PADG_00942 (40S ribosomal protein S7), Paracoccidioides brasiliensis

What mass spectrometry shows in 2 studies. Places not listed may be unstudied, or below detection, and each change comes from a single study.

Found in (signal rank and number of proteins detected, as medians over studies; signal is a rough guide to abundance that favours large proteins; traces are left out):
cultured cells [rank 120 of 1800 (1 study)]
yeast cells [rank 430 of 1200 (1 study)]

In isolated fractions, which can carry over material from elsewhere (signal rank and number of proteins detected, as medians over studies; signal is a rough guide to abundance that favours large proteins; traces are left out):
cultured cells, extracellular vesicles [rank 150 of 660 (1 study)]